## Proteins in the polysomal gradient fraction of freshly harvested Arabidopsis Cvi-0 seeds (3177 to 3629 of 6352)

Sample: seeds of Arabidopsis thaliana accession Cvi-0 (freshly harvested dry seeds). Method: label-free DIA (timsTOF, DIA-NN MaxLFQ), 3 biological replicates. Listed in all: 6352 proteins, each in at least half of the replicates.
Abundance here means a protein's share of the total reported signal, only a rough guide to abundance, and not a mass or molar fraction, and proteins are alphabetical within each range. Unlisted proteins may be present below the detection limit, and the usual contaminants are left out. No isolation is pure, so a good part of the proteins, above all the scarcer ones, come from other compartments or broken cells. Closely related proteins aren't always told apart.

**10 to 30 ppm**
gene	protein name
3BETAHSD/D1	3beta-hydroxysteroid-dehydrogenase/decarboxylase isoform 1
ABC1K7	Protein ACTIVITY OF BC1 COMPLEX KINASE 7, chloroplastic
ABCB26	ABC transporter B family member 26, chloroplastic
ABCC2	ABC transporter C family member 2
ACR1	ACT domain-containing protein ACR1
ACR3	ACT domain-containing protein ACR3
ADNT1	Mitochondrial adenine nucleotide transporter ADNT1
ADS2	Delta-9 acyl-lipid desaturase 2
AGD9	Probable ADP-ribosylation factor GTPase-activating protein AGD9
AGO2	Protein argonaute 2
AHA6	ATPase 6, plasma membrane-type
AHASS1	Acetolactate synthase small subunit 1, chloroplastic
AIG2LB	AIG2-like protein B
AIR9	187-kDa microtubule-associated protein AIR9
ALA3	Phospholipid-transporting ATPase 3
ALDH22A1	Aldehyde dehydrogenase 22A1
ALKBH1C	DNA N(6)-methyladenine demethylase ALKBH1C
ANN6	Annexin D6
ANNAT7	Annexin D7
ANU7	Embryo defective 2737
APC1	Anaphase-promoting complex subunit 1
APRF1	Protein ANTHESIS POMOTING FACTOR 1
APUM23	Pumilio homolog 23
APUM24	Pumilio homolog 24
APXS	L-ascorbate peroxidase S, chloroplastic/mitochondrial
AR401	Protein-lysine N-methyltransferase At1g66680
ARPC2A	Actin-related protein 2/3 complex subunit 2A
ASMT	Acetylserotonin O-methyltransferase
ASN3	Asparagine synthetase [glutamine-hydrolyzing] 3
At1g01800	AT1G01800 protein
At1g04420	NAD(P)-linked oxidoreductase superfamily protein
At1g04970	Putative BPI/LBP family protein At1g04970
At1g05720	Selenoprotein F
At1g07310	Calcium-dependent lipid-binding (CaLB domain) family protein
At1g07360	Zinc finger CCCH domain-containing protein 4
At1g09480	NAD(P)-binding Rossmann-fold superfamily protein
At1g09920	Expressed protein
At1g10850	Leucine-rich repeat protein kinase family protein
At1g11320	GDSL esterase/lipase
At1g12930	ARM repeat superfamily protein
At1g15060	Alpha/beta hydrolase family protein
At1g19130	RmlC-like jelly roll fold protein
At1g20050	Probable 3-beta-hydroxysteroid-Delta(8),Delta(7)-isomerase
At1g20540	Transducin/WD40 repeat-like superfamily protein
At1g21670	DPP6 amino-terminal domain protein
At1g23180	ARM repeat superfamily protein
At1g27150	T7N9.21
At1g28540	At1g28540
At1g29060	Bet1-like protein At1g29060
At1g29530	At1g29530
At1g30070	Calcyclin-binding protein
At1g30700	Berberine bridge enzyme-like 8
At1g48100	Polygalacturonase At1g48100
At1g52730	Serine-threonine kinase receptor-associated protein
At1g52780	RING-type E3 ubiquitin transferase
At1g55280	Lipase/lipooxygenase, PLAT/LH2 family protein
At1g56660	F25P12.91 protein
At1g71840	Transducin family protein / WD-40 repeat family protein
At1g72880	At1g72880
At1g73180	Eukaryotic translation initiation factor 2A
At1g73230	Nascent polypeptide-associated complex subunit beta
At1g76590	At1g76590
At1g77520	O-methyltransferase family protein
At1g78150	N-lysine methyltransferase
At1g80530	Major facilitator superfamily protein
At2g01410	NHL domain-containing protein
At2g01600	Putative clathrin assembly protein At2g01600
At2g04690	Pyridoxamine 5'-phosphate oxidase family protein
At2g18340	Late embryogenesis abundant domain-containing protein / LEA domain-containing protein
At2g19490	DNA repair protein recA homolog 3, mitochondrial
At2g22425	Signal peptidase complex subunit 1
At2g25730	Zinc finger FYVE domain protein
At2g26680	Expressed protein
At2g36670	Eukaryotic aspartyl protease family protein
At2g37020	Translin family protein
At2g37050	Leucine-rich repeat protein kinase family protein
At2g37110	At2g37110
At2g40600	Appr-1-p processing enzyme family protein
At2g42710	Large ribosomal subunit protein uL1c
At2g42770	Expressed protein
At2g45300	3-phosphoshikimate 1-carboxyvinyltransferase, chloroplastic
At2g47780	REF/SRPP-like protein At2g47780
At3g01380	GPI ethanolamine phosphate transferase 1
At3g02900	Low-density receptor-like protein
At3g03100	Probable NADH dehydrogenase [ubiquinone] 1 alpha subcomplex subunit 12
At3g03305	Putative metallophosphoesterase At3g03305
At3g04170	Germin-like protein subfamily 1 member 3
At3g05900	Neurofilament protein-like protein
At3g07570	Cytochrome b561 and DOMON domain-containing protein At3g07570
At3g07640	At3g07640
At3g10200	Probable methyltransferase PMT6
At3g11530	Vacuolar protein sorting 55 (VPS55) family protein
At3g13800	At3g13800
At3g13860	Chaperonin CPN60-like 2, mitochondrial
At3g15160	AP-5 complex subunit zeta-1
At3g17460	PHD finger family protein
At3g27230	At3g27230
At3g28220	AT3g28220/T19D11_3
At3g28670	Oxidoreductase, zinc-binding dehydrogenase family protein
At3g45190	SIT4 phosphatase-associated family protein
At3g51580	Transmembrane protein
At3g58600	Adaptin ear-binding coat-associated protein 1 NECAP-1
At3g59780	Rhodanese/Cell cycle control phosphatase superfamily protein
At3g62010	Metal ion-binding protein
At4g01860	At4g01860
At4g03010	Leucine-rich repeat family protein
At4g04180	P-loop containing nucleoside triphosphate hydrolases superfamily protein
At4g12230	Maspardin
At4g13160	At4g13160
At4g23620	Ribosomal protein L25/Gln-tRNA synthetase, anti-codon-binding domain-containing protein
At4g25900	glucose-6-phosphate 1-epimerase
At4g26620	Sucrase-like protein
At4g28480	DNAJ heat shock family protein
At4g29270	Acid phosphatase-like protein
At4g30310	FGGY carbohydrate kinase domain-containing protein
At4g31115	DUF1997 family protein, putative (DUF1997)
At4g33940	ARM repeat superfamily protein
At4g36750	Probable NAD(P)H dehydrogenase (quinone) FQR1-like 2
At4g37560	Acetamidase/Formamidase family protein
At5g02740	At5g02740
At5g03795	Probable glycosyltransferase At5g03795
At5g03810/At5g03820	GDSL esterase/lipase At5g03810
At5g10740/WIN2	Probable protein phosphatase 2C 69
At5g12940	Leucine-rich repeat (LRR) family protein
At5g14170	SWI/SNF complex component SNF12 homolog
At5g17010	D-xylose-proton symporter-like 2
At5g18760	At5g18760
At5g19130	GPI transamidase component family protein / Gaa1-like family protein
At5g19370	Rhodanese-like/PpiC domain-containing protein 12, chloroplastic
At5g19485	Translation initiation factor eIF2B subunit gamma
AT5G42660.1	AT5g42660/MJB21_3
At5g42765	Plasma membrane fusion protein
At5g47090	AT5g47090/K14A3_4
At5g48480	Uncharacterized protein At5g48480
At5g52180	Dbj|BAA83359.1
At5g52190	At5g52190
At5g53970	Probable aminotransferase TAT2
At5g58110	AT5g58110/k21l19_90
At5g60760	P-loop NTPase domain-containing protein LPA1 homolog 1
At5g67290	FAD-dependent oxidoreductase family protein
ATBET5	Trafficking protein particle complex subunit
ATG18A	Autophagy-related protein 18a
ATG18G	Autophagy-related protein 18g
ATNPC1	Patched family protein
ATR2	NADPH--cytochrome P450 reductase 2
ATSEC20	At3g24315
ATSEC23E	Protein transport protein SEC23
ATTI1	Defensin-like protein 195
B'THETA	Serine/threonine protein phosphatase 2A 57 kDa regulatory subunit B' theta isoform
BCAT5/BCAT3	Branched-chain-amino-acid aminotransferase 5, chloroplastic
BCHB	BEACH domain-containing protein B
BGLU16	Beta-glucosidase 16
BPM4	BTB/POZ and MATH domain-containing protein 4
BSK2	Serine/threonine-protein kinase BSK2
C7A10.830	Alpha/beta-Hydrolases superfamily protein
CALS2	Callose synthase 2
CAT9	Cationic amino acid transporter 9, chloroplastic
CBL2/CBL3	Calcineurin B-like protein 2
CBSX6	CBS domain-containing protein CBSX6
CCZ1A	Vacuolar fusion protein CCZ1 homolog A
CDI	Protein CDI
CGLD11	Expressed protein
CHR12	Probable ATP-dependent DNA helicase CHR12
CHR17/CHR11	ISWI chromatin-remodeling complex ATPase CHR17
CID12	Polyadenylate-binding protein-interacting protein 12
CLC-D	Chloride channel protein CLC-d
CLPB3	Chaperone protein ClpB3, chloroplastic
CML50	Probable calcium-binding protein CML50
CNX2	GTP 3',8-cyclase, mitochondrial
COI1	Coronatine-insensitive protein 1
COQ5	2-methoxy-6-polyprenyl-1,4-benzoquinol methylase, mitochondrial
COV1	Protein CONTINUOUS VASCULAR RING 1
COX15	Heme A synthase COX15
CPI1	Cycloeucalenol cycloisomerase
CPK21	Calcium-dependent protein kinase 21
CPK3	Calcium-dependent protein kinase 3
CPN10-2	10 kDa chaperonin 2, chloroplastic
CPN60B2	Chaperonin 60 subunit beta 2, chloroplastic
CRCK3	Calmodulin-binding receptor-like cytoplasmic kinase 3
CRTISO	Prolycopene isomerase, chloroplastic
CRWN1	Protein CROWDED NUCLEI 1
CRWN4	Protein CROWDED NUCLEI 4
CRY2	Cryptochrome-2
CSLC5	Probable xyloglucan glycosyltransferase 5
CSLE1	Cellulose synthase-like protein E1
CSP41B	Chloroplast stem-loop binding protein of 41 kDa b, chloroplastic
CSU1	E3 ubiquitin-protein ligase CSU1
CTF2A	FAD/NAD(P)-binding oxidoreductase family protein
CXE5	Probable carboxylesterase 5
CXE8	Probable carboxylesterase 8
CYP21-1	Peptidyl-prolyl cis-trans isomerase CYP21-1
CYP72A15	Cytochrome P450 72A15
CYP89A5	Cytochrome P450, family 89, subfamily A, polypeptide 5
CYP96A12	AT4g39510/F23K16_140
D2HGDH	D-2-hydroxyglutarate dehydrogenase, mitochondrial
DAAR2	Phenazine biosynthesis PhzC/PhzF protein
DCAF1	DDB1- and CUL4-associated factor homolog 1
DECOY	Large ribosomal subunit protein mL46
DEGP7	Protease Do-like 7
DHNAT1	1,4-dihydroxy-2-naphthoyl-CoA thioesterase 1
DJ1E	DJ-1 protein homolog E
DL4195C	2-oxoglutarate (2OG) and Fe(II)-dependent oxygenase superfamily protein
EAAC	Probable envelope ADP,ATP carrier protein, chloroplastic
ECA3	Calcium-transporting ATPase 3, endoplasmic reticulum-type
ECAP	Uncharacterized protein F9D24.20
EER5	Enhanced ethylene response protein 5
EIN2	Ethylene-insensitive protein 2
ELD1	Glycosyltransferase-like KOBITO 1
EMB1144	Chorismate synthase, chloroplastic
EMB1441	Gb|AAF56406.1
EMB2756	Transmembrane protein (DUF616)
ERS2	Ethylene response sensor 2
F11F8_28	Alpha/beta-Hydrolases superfamily protein
F1C9.29	F1C9.29 protein
F2A19.140	AT3g61540/F2A19_140
FAD2	Delta(12)-fatty-acid desaturase
FCLY	Farnesylcysteine lyase
FER4	Ferritin-4, chloroplastic
FKBP17-2	Peptidyl-prolyl cis-trans isomerase FKBP17-2, chloroplastic
FKGP	Bifunctional fucokinase/GDP-fucose pyrophosphorylase
FLA15	Fasciclin-like arabinogalactan protein 15
FLA16	Fasciclin-like arabinogalactan protein 16
FLN1	Fructokinase-like 1, chloroplastic
FOX3	Berberine bridge enzyme-like 5
FPS2	Farnesyl pyrophosphate synthase 2
FTSH9	ATP-dependent zinc metalloprotease FTSH 9, chloroplastic
G6PD1	Glucose-6-phosphate 1-dehydrogenase 1, chloroplastic
GALAK	Galacturonokinase
GALS1	Galactan beta-1,4-galactosyltransferase GALS1
GAUT7	Probable galacturonosyltransferase 7
GCP3	Gamma-tubulin complex component 3
GFS12	Protein GFS12
GMD1	GDP-mannose 4,6 dehydratase 1
GPT	UDP-N-acetylglucosamine--dolichyl-phosphate N-acetylglucosaminephosphotransferase
GRF6	14-3-3-like protein G-BOX factor 14 lambda
GRF7	14-3-3-like protein GF14 nu
GRXS16	Bifunctional monothiol glutaredoxin-S16, chloroplastic
GSTU17	Glutathione S-transferase U17
HCC1	Protein SCO1 homolog 1, mitochondrial
HCF164	Thioredoxin-like protein HCF164, chloroplastic
HCS1	Biotin--protein ligase 1, chloroplastic
HDT2	Histone deacetylase HDT2
HIPL2	HIPL2 protein
HPD	4-hydroxyphenylpyruvate dioxygenase
HRF1	HRF1 protein
HSP23.6	23.6 kDa heat shock protein, mitochondrial
HSP70-16	Heat shock 70 kDa protein 16
IAP1	Zinc finger (C3HC4-type RING finger) family protein
ICDH	Peroxisomal isocitrate dehydrogenase [NADP]
IGPS	Indole-3-glycerol phosphate synthase, chloroplastic
ILR1	IAA-amino acid hydrolase ILR1
IMPA1	Importin subunit alpha-1
ISPF	2-C-methyl-D-erythritol 2,4-cyclodiphosphate synthase, chloroplastic
ITPK1	Inositol-tetrakisphosphate 1-kinase 1
JKD/IDD4/IDD6/…	Zinc finger protein JACKDAW
KEA1	K(+) efflux antiporter 1, chloroplastic
KEG	E3 ubiquitin-protein ligase KEG
KIN14B	Kinesin-like protein KIN-14B
KINB2	SNF1-related protein kinase regulatory subunit beta-2
KJC2	ADP-glucose pyrophosphorylase family protein
KMS1	Vacuole membrane protein KMS1
LHCB6	Chlorophyll a-b binding protein, chloroplastic
LHT1	Lysine histidine transporter 1
LIG1	DNA ligase 1
LOT	Immunoglobulin
LOX2	Lipoxygenase 2, chloroplastic
LPCAT2	Lysophospholipid acyltransferase 2
LPPG	Lipid phosphate phosphatase gamma
LPR2	Multicopper oxidase LPR2
LRX4	Leucine-rich repeat extensin-like protein 4
LTA3	Dihydrolipoyllysine-residue acetyltransferase component 1 of pyruvate dehydrogenase complex, mitochondrial
LTP3	Non-specific lipid-transfer protein 3
LUL1	Probable E3 ubiquitin-protein ligase LUL1
LUL2	Probable E3 ubiquitin-protein ligase LUL2
MAC9.6	Stress up-regulated Nod 19 protein
MAEA	Protein MAEA homolog
MAG2	RINT1-like protein MAG2
MAGL16	Alpha/beta-Hydrolases superfamily protein
MAH20.14	Calcium-binding EF hand family protein
MAMYB	Transcription factor MAMYB
MBS2	Protein METHYLENE BLUE SENSITIVITY 2
MDAR4	Monodehydroascorbate reductase 4, peroxisomal
MDK4.12	Cotton fiber expressed protein 1-like protein
MED16	Mediator of RNA polymerase II transcription subunit 16
MES9	Methylesterase 9
MET1	Protein MET1, chloroplastic
MJC20.7	Metal-dependent protein hydrolase
MJH22.10	At5g63040
MKD15.20	AT5g23340/MKD15_20
MMG4.12	Eukaryotic aspartyl protease family protein
MMS19	MMS19 nucleotide excision repair protein homolog
MOP9.8	Dipeptidyl peptidase IV-like protein
MOS11	Protein MODIFIER OF SNC1 11
MPC4	Mitochondrial pyruvate carrier 4
MRN17.5	ARM repeat superfamily protein
MS2	5-methyltetrahydropteroyltriglutamate--homocysteine methyltransferase 2
MSJ1.22	fructose-bisphosphatase
MSJ1.26	DNA polymerase V family
MTA	N(6)-adenosine-methyltransferase MT-A70-like
MTN1	5'-methylthioadenosine nucleosidase
MTP1	Metal tolerance protein 1
MUG7	F10A16.15 protein
MUR1	GDP-mannose 4,6 dehydratase 2
MXI10.2	Alpha/beta-Hydrolases superfamily protein
NAC60	NAC domain-containing protein 60
NAD-ME2	NAD-dependent malic enzyme 2, mitochondrial
NAPRT1	Nicotinate phosphoribosyltransferase 1
NHD1	Sodium/proton antiporter 1
NHX6	Sodium/hydrogen exchanger 6
NOT3	Transcription regulator NOT2/NOT3/NOT5 family protein
NRAMP6	Metal transporter Nramp6
NRPA1	DNA-directed RNA polymerase I subunit 1
NRPB7	DNA-directed RNA polymerase II subunit 7
NRPB9A	DNA-directed RNA polymerases II, IV and V subunit 9A
NRPC1	DNA-directed RNA polymerase III subunit 1
NRPE1	DNA-directed RNA polymerase V subunit 1
NSN1	Guanine nucleotide-binding protein-like NSN1
NTMC2T62	Calcium-dependent lipid-binding (CaLB domain) family protein
NUA	Nuclear-pore anchor
NUCL1	Nucleolin 1
NUDT2	Nudix hydrolase 2
NUP43	Nuclear pore complex protein NUP43
OEP21A	Outer envelope pore protein 21A, chloroplastic
OFUT29	O-fucosyltransferase 29
OFUT31	O-fucosyltransferase 31
OFUT39	O-fucosyltransferase 39
OS9	Protein OS-9 homolog
P4H3	Probable prolyl 4-hydroxylase 3
PAT13	Probable protein S-acyltransferase 13
PCMP-H66	Pentatricopeptide repeat-containing protein At2g15690, mitochondrial
PDF1	Protodermal factor 1
PDF1A	Peptide deformylase 1A, chloroplastic/mitochondrial
PDIL5-1	Protein disulfide-isomerase 5-1
PDS	15-cis-phytoene desaturase, chloroplastic/chromoplastic
PEP	RNA-binding KH domain-containing protein PEPPER
PER36	Peroxidase 36
PEX2	Peroxisome biogenesis protein 2
PEX5	Peroxisome biogenesis protein 5
PGR	Protein PGR
PHF1	SEC12-like protein 1
PHT2-1	Inorganic phosphate transporter 2-1, chloroplastic
PK3	non-specific serine/threonine protein kinase
PMD1	Peroxisomal and mitochondrial division factor 1
PME64	Probable pectinesterase/pectinesterase inhibitor 64
PP2A1	Serine/threonine-protein phosphatase PP2A-1 catalytic subunit
PPC4-2	Probable protein phosphatase 2C 21
PPC6-1	Probable protein phosphatase 2C 33
PPOX1	Protoporphyrinogen oxidase 1, chloroplastic
PRA1E	PRA1 family protein E
PRA1F3	PRA1 family protein F3
PRF2	Profilin-2
PSAF	Photosystem I reaction center subunit III, chloroplastic
PSS1	CDP-diacylglycerol--serine O-phosphatidyltransferase 1
PTAC2	Pentatricopeptide repeat-containing protein At1g74850, chloroplastic
PTAC5	Protein disulfide isomerase pTAC5, chloroplastic
PUMP2	Mitochondrial uncoupling protein 2
PUR5	Phosphoribosylformylglycinamidine cyclo-ligase, chloroplastic
PUR7	Phosphoribosylaminoimidazole-succinocarboxamide synthase, chloroplastic
PUX7	Plant UBX domain-containing protein 7
PYR4	Dihydroorotase, mitochondrial
QCT	Glutaminyl-peptide cyclotransferase
QS	Quinolinate synthase, chloroplastic
RABA1B	Ras-related protein RABA1b
RABA2A	Ras-related protein RABA2a
RABA5B	Ras-related protein RABA5b
RABG3A	Ras-related protein RABG3a
RABH1C	Ras-related protein RABH1c
RAD52-1	DNA repair RAD52-like protein 1, mitochondrial
RAN1	Copper-transporting ATPase RAN1
RANBP1B	Ran-binding protein 1 homolog b
RANGAP2	RAN GTPase-activating protein 2
RAP2-1	Ethylene-responsive transcription factor RAP2-1
RBCS-2B/RBCS-3B	Ribulose bisphosphate carboxylase small subunit 2B, chloroplastic
RBL12	RHOMBOID-like protein 12, mitochondrial
RBL20	Rhomboid-like protein 20
RBP47B	Polyadenylate-binding protein RBP47B
RDP1	Ribosome assembly factor mrt4
RER1	Protein RETICULATA-RELATED 1, chloroplastic
RGGA	RGG repeats nuclear RNA binding protein A
RGTA1	Geranylgeranyl transferase type-2 subunit alpha 1
RH40	DEAD-box ATP-dependent RNA helicase 40
RNU1	U1 small nuclear ribonucleoprotein 70 kDa
RPI1	Probable ribose-5-phosphate isomerase 1
rpl16	Large ribosomal subunit protein uL16c
RPL31	Large ribosomal subunit protein bL31c
RPL3B	Large ribosomal subunit protein uL3m
RPP2B	Large ribosomal subunit protein P2y
rps18	Small ribosomal subunit protein bS18c
RPS20	Small ribosomal subunit protein bS20c
RTE1	Protein REVERSION-TO-ETHYLENE SENSITIVITY1
RTNLB16	Reticulon-like protein B16
RUS2	Protein root UVB sensitive 2, chloroplastic
RZ1A	Glycine-rich RNA-binding protein RZ1A
SAD2	Importin beta-like SAD2
SAM1	S-adenosylmethionine synthase 1
SCPL46	Serine carboxypeptidase-like 46
SCPL50	Serine carboxypeptidase-like 50
SCY1	Preprotein translocase subunit SCY1, chloroplastic
SDH7A	Succinate dehydrogenase subunit 7A, mitochondrial
SEC10b	Exocyst complex component SEC10b
SEC23A	Protein transport protein SEC23 A
SH3P3	SH3 domain-containing protein 3
SHM1	Serine hydroxymethyltransferase 1, mitochondrial
SIP2-1	Probable aquaporin SIP2-1
SKI2	DExH-box ATP-dependent RNA helicase DExH11
SKIP	SNW/SKI-interacting protein
SNL3	Paired amphipathic helix protein Sin3-like 3
SPP3B	Probable sucrose-phosphatase 3b
SPPL1	Signal peptide peptidase-like 1
SQE3	Squalene epoxidase 3
SRP-54A/SRP-54C	Signal recognition particle subunit SRP54 1
SSL6	Protein STRICTOSIDINE SYNTHASE-LIKE 6
STR15	Rhodanese-like domain-containing protein 15, chloroplastic
STR2	Thiosulfate/3-mercaptopyruvate sulfurtransferase 2
SYD	Chromatin structure-remodeling complex protein SYD
SYNO	Asparagine--tRNA ligase, chloroplastic/mitochondrial
T19K24.16	At5g44730
T5N23_120	Dentin sialophosphoprotein-like protein
TBL16	Protein trichome birefringence-like 16
TBL2	Protein trichome birefringence-like 2
TBP1	TATA-box-binding protein 1
TDX	TPR repeat-containing thioredoxin TDX
TFCD	Tubulin-folding cofactor D
TGD3	Protein TRIGALACTOSYLDIACYLGLYCEROL 3, chloroplastic
TIM50	Mitochondrial import inner membrane translocase subunit TIM50
TOM1	Tobamovirus multiplication protein 1
TPR4	Topless-related protein 4
TPS5	Alpha,alpha-trehalose-phosphate synthase [UDP-forming] 5
TRA1B	Phosphotransferases/inositol or phosphatidylinositol kinase
TRM112A	Multifunctional methyltransferase subunit TRM112 homolog A
TT9	Protein TRANSPARENT TESTA 9
TUBB9	Tubulin beta-9 chain
UBP12	Ubiquitin C-terminal hydrolase 12
UGE1	Bifunctional UDP-glucose 4-epimerase and UDP-xylose 4-epimerase 1
UGT71B8	UDP-glycosyltransferase 71B8
UGT74D1	UDP-glycosyltransferase 74D1
UGT76E11	UDP-glycosyltransferase 76E11
UGT78D1	Flavonol-3-O-rhamnosyltransferase
UGT91C1	UDP-glycosyltransferase 91C1
UPF2	Regulator of nonsense transcripts UPF2
URH2	Probable uridine nucleosidase 2
VAD1	Protein VASCULAR ASSOCIATED DEATH 1, chloroplastic
VIR	Protein virilizer homolog
VPS33	Vacuolar protein-sorting-associated protein 33 homolog
VPS35B	Vacuolar protein sorting-associated protein 35B
VPS39	Vacuolar sorting protein 39
VPS45	Vacuolar protein sorting-associated protein 45 homolog
VTE6	Protein VTE6, chloroplastic
XPB1/XPB2	General transcription and DNA repair factor IIH helicase/translocase subunit XPB1
Y14	RNA-binding protein Y14
ZDP	Polynucleotide 3'-phosphatase ZDP
ZDS1	Zeta-carotene desaturase, chloroplastic/chromoplastic
ZIP4	Zinc transporter 4, chloroplastic